Title: TGGT1_269410 (STEEP1 domain-containing protein), Toxoplasma gondii

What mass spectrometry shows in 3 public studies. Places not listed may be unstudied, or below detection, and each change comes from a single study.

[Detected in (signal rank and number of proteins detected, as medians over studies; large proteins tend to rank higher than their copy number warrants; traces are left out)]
- tachyzoites — #2700 of 4800 (2 studies, 2500 to 2800)

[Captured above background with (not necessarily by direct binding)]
- streptavidin pull-downs from Toxoplasma gondii RH tachyzoites grown in human fibroblasts | CGP-TurboID biotinylation vs parental strain without TurboID | quantified only in CGP-TurboID (n=3)
- streptavidin pull-downs from Toxoplasma gondii RH tachyzoites grown in human fibroblasts | FRM1-TurboID biotinylation vs parental strain without TurboID | quantified only in FRM1-TurboID (n=3)